# Gallus gallus DVL2 – Uncharacterized protein

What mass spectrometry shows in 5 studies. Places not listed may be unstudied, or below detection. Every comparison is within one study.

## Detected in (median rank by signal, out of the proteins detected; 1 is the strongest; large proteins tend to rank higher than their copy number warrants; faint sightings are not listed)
• brain [no. 2700 of 6300 (1 study)]
• bursa of Fabricius (Gallus gallus with Reticuloendotheliosis virus) [no. 3200 of 5600 (1 study)]
• chondrogenic micromass culture [no. 3700 of 5900 (1 study)]
• midbrain [no. 3800 of 5800 (1 study)]

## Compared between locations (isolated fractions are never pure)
• Gallus gallus embryo cells; migrasomes (collagen) vs cell body: 1.4× higher (n=3)